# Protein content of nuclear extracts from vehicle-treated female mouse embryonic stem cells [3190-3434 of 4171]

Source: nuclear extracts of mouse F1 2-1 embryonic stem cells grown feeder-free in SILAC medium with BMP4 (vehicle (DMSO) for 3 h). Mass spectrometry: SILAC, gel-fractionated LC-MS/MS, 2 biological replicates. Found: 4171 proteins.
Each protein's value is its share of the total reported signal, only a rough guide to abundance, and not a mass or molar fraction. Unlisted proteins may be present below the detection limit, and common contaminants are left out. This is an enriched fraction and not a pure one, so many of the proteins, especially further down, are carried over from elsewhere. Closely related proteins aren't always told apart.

Dcp1a (mRNA-decapping enzyme 1A): 3.8 ppm, usual location: cytoplasm and p-body; Xrn1 (5'-3' exoribonuclease 1): 3.8 ppm, usual location: cytoplasm; Tsg101 (Tumor susceptibility gene 101 protein): 3.8 ppm, usual location: cytoplasm and early endosome membrane; Pdk1 ([Pyruvate dehydrogenase (acetyl-transferring)] kinase isozyme 1, mitochondrial): 3.8 ppm, usual location: mitochondrion; Gtse1 (G2 and S phase-expressed protein 1): 3.8 ppm, usual location: cytoplasm and cytoskeleton; Mcat (Malonyl-CoA-acyl carrier protein transacylase, mitochondrial): 3.8 ppm, usual location: mitochondrion; Gphn (Gephyrin): 3.8 ppm, usual location: postsynaptic cell membrane and cell membrane; Map3k4 (Mitogen-activated protein kinase kinase kinase 4): 3.8 ppm, usual location: cytoplasm and perinuclear region; Cst3 (Cystatin-C): 3.8 ppm, usual location: secreted; Pecam1 (Platelet endothelial cell adhesion molecule): 3.8 ppm, usual location: cell membrane and membrane raft; Ncln (BOS complex subunit NCLN): 3.8 ppm, usual location: endoplasmic reticulum; Naxd (ATP-dependent (S)-NAD(P)H-hydrate dehydratase): 3.7 ppm, usual location: mitochondrion; Gpatch8 (G patch domain-containing protein 8): 3.7 ppm; Igfbp2 (Insulin-like growth factor-binding protein 2): 3.7 ppm, usual location: secreted; Grtp1 (Growth hormone-regulated TBC protein 1): 3.7 ppm; Q922M7 (Ashwin): 3.7 ppm, usual location: nucleus; Erap1 (Endoplasmic reticulum aminopeptidase 1): 3.7 ppm, usual location: endoplasmic reticulum; Prpf18 (Pre-mRNA-splicing factor 18): 3.7 ppm, usual location: nucleus; Spag9 (C-Jun-amino-terminal kinase-interacting protein 4): 3.7 ppm, usual location: cytoplasm and perinuclear region.
Ice1 (Little elongation complex subunit 1): 3.7 ppm, usual location: nucleus and cajal body; Mtmr12 (Myotubularin-related protein 12): 3.7 ppm, usual location: cytoplasm and sarcoplasmic reticulum; Mroh1 (Maestro heat-like repeat-containing protein family member 1): 3.7 ppm, usual location: lysosome; Vim (Vimentin): 3.7 ppm, usual location: cytoplasm and cytoskeleton; Eola1 (Protein EOLA1): 3.7 ppm; Ubl5 (Ubiquitin-like protein 5): 3.7 ppm, usual location: cytoplasm and nucleus; Eipr1 (EARP and GARP complex-interacting protein 1): 3.7 ppm, usual location: Golgi; 2900026A02Rik (RIKEN cDNA 2900026A02 gene): 3.7 ppm; Rilpl1 (RILP-like protein 1): 3.7 ppm, usual location: cytoplasm and cytosol; Dock4 (Dedicator of cytokinesis protein 4): 3.7 ppm, usual location: cell membrane and cytoplasm; Hltf (Helicase-like transcription factor): 3.7 ppm, usual location: cytoplasm and nucleus; Rabggtb (Geranylgeranyl transferase type-2 subunit beta): 3.7 ppm; Qtrt2 (Queuine tRNA-ribosyltransferase accessory subunit 2): 3.7 ppm, usual location: cytoplasm and mitochondrion; Ndor1 (NADPH-dependent diflavin oxidoreductase 1): 3.7 ppm, usual location: cytoplasm and perinuclear region; Zbtb43 (Zinc finger and BTB domain-containing protein 43): 3.7 ppm, usual location: nucleus; Morc2a (ATPase MORC2A): 3.7 ppm, usual location: nucleus and cytoplasm; Tbpl1 (TATA box-binding protein-like 1): 3.6 ppm, usual location: cytoplasm and nucleus; Atg4b (Cysteine protease ATG4B): 3.6 ppm, usual location: cytoplasm and cytosol; Ncdn (Neurochondrin): 3.6 ppm, usual location: cytoplasm and cytosol.
Atg101 (Autophagy-related protein 101): 3.6 ppm, usual location: cytoplasm and preautophagosomal structure; Cit (Citron Rho-interacting kinase): 3.6 ppm, usual location: cytoplasm; Nob1 (RNA-binding protein NOB1): 3.6 ppm, usual location: nucleus; Babam1 (BRISC and BRCA1-A complex member 1): 3.6 ppm, usual location: cytoplasm and nucleus; Fbxo38 (F-box only protein 38): 3.6 ppm, usual location: cytoplasm and cytosol; Natd1 (Protein NATD1): 3.6 ppm; Ndufs7 (NADH dehydrogenase [ubiquinone] iron-sulfur protein 7, mitochondrial): 3.6 ppm, usual location: mitochondrion; Katnb1 (Katanin p80 WD40 repeat-containing subunit B1): 3.6 ppm, usual location: cytoplasm and cytoskeleton; Mrps21 (Small ribosomal subunit protein bS21m): 3.6 ppm, usual location: mitochondrion; Ndufs3 (NADH dehydrogenase [ubiquinone] iron-sulfur protein 3, mitochondrial): 3.6 ppm, usual location: mitochondrion; Ube2z (Ubiquitin-conjugating enzyme E2 Z): 3.6 ppm, usual location: cytoplasm and nucleus; Kdm4c (Lysine-specific demethylase 4C): 3.6 ppm, usual location: nucleus; Serhl (Serine hydrolase-like protein): 3.6 ppm, found in 1 of 2, usual location: cytoplasm and perinuclear region; Ddx20 (Probable ATP-dependent RNA helicase DDX20): 3.5 ppm, usual location: cytoplasm and nucleus; Napg (Gamma-soluble NSF attachment protein): 3.5 ppm, usual location: membrane and Golgi; Map4k4 (Mitogen-activated protein kinase kinase kinase kinase 4): 3.5 ppm, usual location: cytoplasm; FAM120A (Constitutive coactivator of PPAR-gamma-like protein 1): 3.5 ppm, usual location: cytoplasm and cell membrane; Tent4b (Terminal nucleotidyltransferase 4B): 3.5 ppm, usual location: nucleus and nucleolus; Gcc2 (GRIP and coiled-coil domain-containing protein 2): 3.5 ppm, usual location: cytoplasm and Golgi.
M6pr (Cation-dependent mannose-6-phosphate receptor): 3.5 ppm, usual location: lysosome; Tatdn1 (Deoxyribonuclease TATDN1): 3.5 ppm, usual location: nucleus; Dpcd (Protein DPCD): 3.5 ppm; Ckap4 (Cytoskeleton-associated protein 4): 3.5 ppm, usual location: endoplasmic reticulum and cell membrane; Rrn3 (RNA polymerase I-specific transcription initiation factor RRN3): 3.5 ppm, usual location: nucleus and nucleolus; Vps13c (Intermembrane lipid transfer protein VPS13C): 3.5 ppm, usual location: mitochondrion and lipid droplet; Znf296 (Zinc finger protein 296): 3.5 ppm, usual location: nucleus; Garre1 (Granule associated Rac and RHOG effector 1): 3.5 ppm; Ulk1 (Serine/threonine-protein kinase ULK1): 3.5 ppm, usual location: cytoplasm and cytosol; Ube2b (Ubiquitin-conjugating enzyme E2 B): 3.5 ppm, usual location: cell membrane and nucleus; Mad2l1bp (MAD2L1-binding protein): 3.5 ppm, usual location: nucleus and nucleoplasm; Tmem165 (Putative divalent cation/proton antiporter TMEM165): 3.5 ppm, usual location: Golgi; Vhl (von Hippel-Lindau disease tumor suppressor): 3.5 ppm, usual location: cytoplasm and cell membrane; Ascc2 (Activating signal cointegrator 1 complex subunit 2): 3.4 ppm, found in 1 of 2, usual location: nucleus; Wwp2 (NEDD4-like E3 ubiquitin-protein ligase WWP2): 3.4 ppm, usual location: nucleus; Hspb8 (Heat shock protein beta-8): 3.4 ppm, usual location: cytoplasm and nucleus; Prkacb (cAMP-dependent protein kinase catalytic subunit beta): 3.4 ppm, usual location: cytoplasm and cell membrane; Haus5 (HAUS augmin-like complex subunit 5): 3.4 ppm, usual location: cytoplasm and cytoskeleton; Tubgcp3 (Gamma-tubulin complex component 3): 3.4 ppm, usual location: cytoplasm and cytoskeleton.
Cnot2 (CCR4-NOT transcription complex subunit 2): 3.4 ppm, usual location: cytoplasm and nucleus; Rabep2 (Rab GTPase-binding effector protein 2): 3.4 ppm, usual location: cytoplasm and early endosome; Dph1 (2-(3-amino-3-carboxypropyl)histidine synthase subunit 1): 3.4 ppm, usual location: nucleus and cytoplasm; Cxxc1 (CXXC-type zinc finger protein 1): 3.4 ppm, usual location: nucleus; Sec11a (Signal peptidase complex catalytic subunit SEC11A): 3.4 ppm, usual location: endoplasmic reticulum; Bola1 (BolA-like protein 1): 3.4 ppm, usual location: mitochondrion; Rlim (E3 ubiquitin-protein ligase RLIM): 3.4 ppm, usual location: nucleus; Cyc1 (Cytochrome c1, heme protein, mitochondrial): 3.4 ppm, usual location: mitochondrion; Scfd1 (Sec1 family domain-containing protein 1): 3.3 ppm, usual location: cytoplasm and endoplasmic reticulum; Rimoc1 (RAB7A-interacting MON1-CCZ1 complex subunit 1): 3.3 ppm, usual location: cytoplasm and cytosol; Rad1 (Cell cycle checkpoint protein RAD1): 3.3 ppm, usual location: nucleus; Coasy (Bifunctional coenzyme A synthase): 3.3 ppm, usual location: cytoplasm and mitochondrion; Uaca (Uveal autoantigen with coiled-coil domains and ankyrin repeats): 3.3 ppm, usual location: nucleus and cytoplasm; Fbxo6 (F-box only protein 6): 3.3 ppm, usual location: cytoplasm; Smg8 (Nonsense-mediated mRNA decay factor SMG8): 3.3 ppm; Asrgl1 (Isoaspartyl peptidase/L-asparaginase): 3.3 ppm, usual location: cytoplasm; Rnf181 (E3 ubiquitin-protein ligase RNF181): 3.3 ppm; Med17 (Mediator of RNA polymerase II transcription subunit 17): 3.3 ppm, usual location: nucleus; Degs1 (Sphingolipid delta(4)-desaturase DES1): 3.3 ppm, usual location: mitochondrion and endoplasmic reticulum.
Grpel2 (GrpE protein homolog 2, mitochondrial): 3.3 ppm, usual location: mitochondrion; Arvcf (Splicing regulator ARVCF): 3.3 ppm, usual location: cell junction and adherens junction; Eya3 (Protein phosphatase EYA3): 3.3 ppm, usual location: cytoplasm and nucleus; Riok1 (Serine/threonine-protein kinase RIO1): 3.3 ppm, usual location: cytoplasm and cytosol; Mif4gd (MIF4G domain-containing protein): 3.3 ppm, usual location: cytoplasm and nucleus; Mdk (Midkine): 3.3 ppm, usual location: secreted; Rer1 (Protein RER1): 3.3 ppm, usual location: Golgi; Slc25a13 (Electrogenic aspartate/glutamate antiporter SLC25A13, mitochondrial): 3.3 ppm, usual location: mitochondrion; A430005L14Rik (UPF0688 protein C1orf174 homolog): 3.2 ppm, usual location: nucleus; Gtf2h2 (General transcription factor IIH subunit 2): 3.2 ppm, usual location: nucleus; Yju2 (Splicing factor YJU2): 3.2 ppm, usual location: nucleus; Chka (Choline kinase alpha): 3.2 ppm, usual location: cytoplasm and cytosol; Tarbp1 (tRNA (guanosine(18)-2'-O)-methyltransferase TARBP1): 3.2 ppm; Mrpl22 (Large ribosomal subunit protein uL22m): 3.2 ppm, usual location: mitochondrion; Isca2 (Iron-sulfur cluster assembly 2 homolog, mitochondrial): 3.2 ppm, usual location: mitochondrion; Pnp2 (Purine nucleoside phosphorylase): 3.2 ppm; Fahd1 (Oxaloacetate tautomerase FAHD1, mitochondrial): 3.2 ppm, usual location: mitochondrion and cytoplasm; Tagln3 (Transgelin-3): 3.2 ppm; Fam98c (Family with sequence similarity 98, member C): 3.2 ppm.
Ccdc117 (Coiled-coil domain-containing protein 117): 3.2 ppm, found in 1 of 2, usual location: cytoplasm and cytoskeleton; Aarsd1 (Alanyl-tRNA editing protein Aarsd1): 3.2 ppm, usual location: cytoplasm; Chmp7 (Charged multivesicular body protein 7): 3.2 ppm, usual location: cytoplasm and nucleus; Cab39l (Calcium-binding protein 39-like): 3.2 ppm; Afap1 (Actin filament-associated protein 1): 3.2 ppm, usual location: cytoplasm and cytoskeleton; Scamp3 (Secretory carrier-associated membrane protein 3): 3.2 ppm, usual location: membrane; Dnmt3a (DNA (cytosine-5)-methyltransferase 3A): 3.2 ppm, usual location: nucleus and chromosome; Mrps34 (Small ribosomal subunit protein mS34): 3.2 ppm, usual location: mitochondrion; Mrpl21 (Large ribosomal subunit protein bL21m): 3.2 ppm, usual location: mitochondrion; Iqgap3 (IQ motif containing GTPase activating protein 3): 3.2 ppm; Ttk (Dual specificity protein kinase TTK): 3.1 ppm; Gtf2h3 (General transcription factor IIH subunit 3): 3.1 ppm, usual location: nucleus; Tor1a (Torsin-1A): 3.1 ppm, usual location: endoplasmic reticulum and nucleus; Acbd3 (Golgi resident protein GCP60): 3.1 ppm, usual location: Golgi and mitochondrion; Erc1 (ELKS/Rab6-interacting/CAST family member 1): 3.1 ppm, usual location: cytoplasm and cytoskeleton; Ahcyl2 (Putative adenosylhomocysteinase 3): 3.1 ppm, usual location: cytoplasm and microsome; Fyco1 (FYVE and coiled-coil domain-containing protein 1): 3.1 ppm, usual location: cytoplasmic vesicle and autophagosome; Vps36 (Vacuolar protein-sorting-associated protein 36): 3.1 ppm, usual location: cytoplasm and endosome; Sdf2 (Stromal cell-derived factor 2): 3.1 ppm, usual location: secreted.
Zmynd8 (Zinc finger, MYND-type containing 8): 3.1 ppm; Cfap418 (Cilia- and flagella-associated protein 418): 3.1 ppm, usual location: cytoplasm and photoreceptor inner segment; Slc16a3 (Monocarboxylate transporter 4): 3.1 ppm, usual location: cell membrane and basolateral cell membrane; Polr3h (DNA-directed RNA polymerase III subunit RPC8): 3.1 ppm, usual location: nucleus; Plxna1 (Plexin-A1): 3.1 ppm, usual location: cell membrane; Thbs1 (Thrombospondin-1): 3.1 ppm, usual location: secreted and cell surface; Hes1 (Transcription factor HES-1): 3.1 ppm, usual location: nucleus; Mthfs (5-formyltetrahydrofolate cyclo-ligase): 3.1 ppm, usual location: cytoplasm; Gstt2 (Glutathione S-transferase theta-2): 3.1 ppm, usual location: cytoplasm and cytosol; Ppp2r5e (Serine/threonine-protein phosphatase 2A 56 kDa regulatory subunit epsilon isoform): 3 ppm, usual location: cytoplasm; Add1 (Alpha-adducin): 3 ppm, usual location: cytoplasm and cytoskeleton; Fcho2 (F-BAR domain only protein 2): 3 ppm, usual location: membrane and clathrin-coated pit; Abt1 (Activator of basal transcription 1): 3 ppm, usual location: nucleus and nucleolus; Akap13 (A-kinase anchor protein 13): 3 ppm, usual location: cytoplasm and cytosol; Dync2li1 (Cytoplasmic dynein 2 light intermediate chain 1): 3 ppm, usual location: cytoplasm and cell projection; Vps52 (Vacuolar protein sorting-associated protein 52 homolog): 3 ppm, usual location: Golgi and endosome membrane; Tomm40 (Mitochondrial import receptor subunit TOM40 homolog): 3 ppm, usual location: mitochondrion; Mettl13 (eEF1A lysine and N-terminal methyltransferase): 3 ppm, usual location: cytoplasm and nucleus; Manba (Beta-mannosidase): 3 ppm, usual location: lysosome.
Strn3 (Striatin-3): 3 ppm, usual location: cytoplasm and membrane; Fcsk (L-fucose kinase): 3 ppm; Ercc4 (DNA repair endonuclease XPF): 3 ppm, usual location: nucleus and chromosome; Wdr81 (WD repeat-containing protein 81): 3 ppm, found in 1 of 2, usual location: early endosome membrane and late endosome membrane; Trim24 (Transcription intermediary factor 1-alpha): 3 ppm, usual location: nucleus and cytoplasm; Pask (PAS domain-containing serine/threonine-protein kinase): 3 ppm, usual location: cytoplasm and nucleus; Lancl1 (Glutathione S-transferase LANCL1): 3 ppm, usual location: cytoplasm and cell membrane; Hsd17b8 ((3R)-3-hydroxyacyl-CoA dehydrogenase): 3 ppm, usual location: mitochondrion; Papolg (Poly(A) polymerase gamma): 3 ppm, found in 1 of 2, usual location: nucleus; Fyttd1 (UAP56-interacting factor): 3 ppm, usual location: nucleus and nucleoplasm; Wdr45b (WD repeat domain phosphoinositide-interacting protein 3): 2.9 ppm, usual location: preautophagosomal structure and lysosome; Znf143 (Zinc finger protein 143): 2.9 ppm, usual location: nucleus; Znf148 (Zinc finger protein 148): 2.9 ppm, usual location: nucleus; Wdr44 (WD repeat-containing protein 44): 2.9 ppm, usual location: cytoplasm and cytosol; Tfap4 (Activator protein 4): 2.9 ppm; Prmt3 (Protein arginine N-methyltransferase 3): 2.9 ppm, usual location: cytoplasm and cytosol; Ctu2 (Cytoplasmic tRNA 2-thiolation protein 2): 2.9 ppm, usual location: cytoplasm; Ppp6r1 (Serine/threonine-protein phosphatase 6 regulatory subunit 1): 2.9 ppm, usual location: cytoplasm; Flad1 (FAD synthase): 2.9 ppm, usual location: cytoplasm.
Tango6 (Transport and Golgi organization protein 6 homolog): 2.9 ppm, usual location: membrane; Mettl14 (N(6)-adenosine-methyltransferase non-catalytic subunit METTL14): 2.9 ppm, usual location: nucleus; Ttc33 (Tetratricopeptide repeat protein 33): 2.9 ppm; Trim26 (Tripartite motif-containing protein 26): 2.9 ppm, usual location: cytoplasm and nucleus; Rbm22 (Pre-mRNA-splicing factor RBM22): 2.9 ppm, usual location: nucleus and cytoplasm; Ptrh2 (Peptidyl-tRNA hydrolase 2, mitochondrial): 2.9 ppm, usual location: mitochondrion; Vps26b (Vacuolar protein sorting-associated protein 26B): 2.9 ppm, usual location: cytoplasm and membrane; Polr3f (DNA-directed RNA polymerase III subunit RPC6): 2.9 ppm, usual location: nucleus; Mpdu1 (Mannose-P-dolichol utilization defect 1 protein): 2.9 ppm, usual location: membrane; Tbl1xr1 (F-box-like/WD repeat-containing protein TBL1XR1): 2.9 ppm, usual location: nucleus; Pias2 (E3 SUMO-protein ligase PIAS2): 2.9 ppm, usual location: nucleus and pml body; Ttf1 (Transcription termination factor 1): 2.9 ppm, usual location: nucleus and nucleolus; Ebp (3-beta-hydroxysteroid-Delta(8),Delta(7)-isomerase): 2.9 ppm, usual location: endoplasmic reticulum and nucleus; Wdr6 (tRNA (34-2'-O)-methyltransferase regulator WDR6): 2.9 ppm, usual location: cytoplasm; Dscam (Cell adhesion molecule DSCAM): 2.9 ppm, usual location: cell membrane and cell projection; Rpp25l (Ribonuclease P protein subunit p25-like protein): 2.9 ppm, usual location: nucleus; Marcks (Myristoylated alanine-rich C-kinase substrate): 2.9 ppm, usual location: cell membrane and cytoplasm; Kdm6a (Lysine-specific demethylase 6A): 2.8 ppm, usual location: nucleus; Mapk9 (Mitogen-activated protein kinase 9): 2.8 ppm, usual location: cytoplasm and nucleus.
Iscu (Iron-sulfur cluster assembly enzyme ISCU): 2.8 ppm, usual location: mitochondrion; Ap1s2 (AP-1 complex subunit sigma-2): 2.8 ppm, usual location: Golgi and cytoplasmic vesicle membrane; Eea1 (Early endosome antigen 1): 2.8 ppm, usual location: cytoplasm and early endosome membrane; Leng8 (Leukocyte receptor cluster member 8 homolog): 2.8 ppm; Skt (Sickle tail protein): 2.8 ppm, usual location: cytoplasm and cytoskeleton; Hpcal1 (Hippocalcin-like protein 1): 2.8 ppm, usual location: membrane; Plekha7 (Pleckstrin homology domain-containing family A member 7): 2.8 ppm, usual location: cell junction and adherens junction; Add3 (Gamma-adducin): 2.8 ppm, usual location: cytoplasm and cytoskeleton; Fdx1 (Adrenodoxin, mitochondrial): 2.8 ppm, found in 1 of 2, usual location: mitochondrion; Cul4a (Cullin-4A): 2.8 ppm; Rhoc (Rho-related GTP-binding protein RhoC): 2.8 ppm, usual location: cell membrane and cleavage furrow; Mrps25 (Small ribosomal subunit protein mS25): 2.8 ppm, usual location: mitochondrion; Snap47 (Synaptosomal-associated protein 47): 2.8 ppm, found in 1 of 2, usual location: endomembrane system and cytoplasm; Inppl1 (Phosphatidylinositol 3,4,5-trisphosphate 5-phosphatase 2): 2.8 ppm, usual location: cytoplasm and cytosol; Ambra1 (Activating molecule in BECN1-regulated autophagy protein 1): 2.8 ppm, usual location: endoplasmic reticulum and cytoplasm; Inf2 (Inverted formin-2): 2.8 ppm, usual location: cytoplasm and perinuclear region; Nelfe (Negative elongation factor E): 2.8 ppm, usual location: nucleus and chromosome; Gstm5 (Glutathione S-transferase Mu 5): 2.8 ppm, usual location: cytoplasm; Pkn1 (Serine/threonine-protein kinase N1): 2.8 ppm, usual location: cytoplasm and nucleus.
Setx (Probable helicase senataxin): 2.8 ppm, usual location: nucleus and nucleoplasm; Naa11 (N-alpha-acetyltransferase 11): 2.8 ppm, usual location: cytoplasm and nucleus; Ccdc134 (Coiled-coil domain-containing protein 134): 2.7 ppm, usual location: endoplasmic reticulum and secreted; Dock1 (Dedicator of cytokinesis protein 1): 2.7 ppm, usual location: cytoplasm and membrane; Ypel5 (Protein yippee-like 5): 2.7 ppm, usual location: nucleus and cytoplasm; Fra10ac1 (Protein FRA10AC1 homolog): 2.7 ppm, usual location: nucleus; Pycr3 (Pyrroline-5-carboxylate reductase 3): 2.7 ppm, usual location: cytoplasm; Arid2 (AT-rich interactive domain-containing protein 2): 2.7 ppm, usual location: nucleus; Sirt5 (NAD-dependent protein deacylase sirtuin-5, mitochondrial): 2.7 ppm, usual location: mitochondrion and cytoplasm; Braf (Serine/threonine-protein kinase B-raf): 2.7 ppm, usual location: nucleus and cytoplasm; Mrpl39 (Large ribosomal subunit protein mL39): 2.7 ppm, usual location: mitochondrion; Emc1 (ER membrane protein complex subunit 1): 2.7 ppm, usual location: endoplasmic reticulum; Gusb (Beta-glucuronidase): 2.7 ppm, usual location: lysosome and endoplasmic reticulum; Arl6ip5 (PRA1 family protein 3): 2.7 ppm, usual location: endoplasmic reticulum and cell membrane; Rdh11 (Retinol dehydrogenase 11): 2.7 ppm, usual location: endoplasmic reticulum; Mtpap (Poly(A) RNA polymerase, mitochondrial): 2.7 ppm, usual location: cytoplasm and mitochondrion; L2hgdh (L-2-hydroxyglutarate dehydrogenase, mitochondrial): 2.7 ppm, usual location: mitochondrion; Nlrp4f (NACHT, LRR and PYD domains-containing protein 4F): 2.7 ppm, usual location: cytoplasm; Mrps22 (Small ribosomal subunit protein mS22): 2.7 ppm, usual location: mitochondrion.
Ncoa3 (Nuclear receptor coactivator 3): 2.7 ppm, usual location: cytoplasm and nucleus; Crym (Ketimine reductase mu-crystallin): 2.7 ppm, usual location: cytoplasm; Pum2 (Pumilio homolog 2): 2.7 ppm, usual location: cytoplasm and cytoplasmic granule; Tbc1d1 (TBC1 domain family member 1): 2.7 ppm, usual location: nucleus; Epdr1 (Mammalian ependymin-related protein 1): 2.7 ppm, usual location: lysosome and secreted; Ncstn (Nicastrin): 2.7 ppm, usual location: membrane and cytoplasmic vesicle membrane; Mrps17 (Small ribosomal subunit protein uS17m): 2.7 ppm, usual location: mitochondrion; Ythdc2 (3'-5' RNA helicase YTHDC2): 2.7 ppm, usual location: cytoplasm and perinuclear region; Cgn (Cingulin): 2.7 ppm, usual location: cell junction and tight junction; Scrn2 (Secernin-2): 2.7 ppm; Mak16 (Protein MAK16 homolog): 2.7 ppm, usual location: nucleus and nucleolus; Clp1 (Polyribonucleotide 5'-hydroxyl-kinase Clp1): 2.7 ppm, usual location: nucleus; Tnfaip8 (Tumor necrosis factor alpha-induced protein 8): 2.7 ppm, usual location: cytoplasm; Exoc6b (Exocyst complex component 6B): 2.7 ppm; Gnpat (Dihydroxyacetone phosphate acyltransferase): 2.6 ppm, usual location: peroxisome; Gpn1 (GPN-loop GTPase 1): 2.6 ppm, usual location: cytoplasm and nucleus; Gspt2 (Eukaryotic peptide chain release factor GTP-binding subunit ERF3B): 2.6 ppm, usual location: cytoplasm.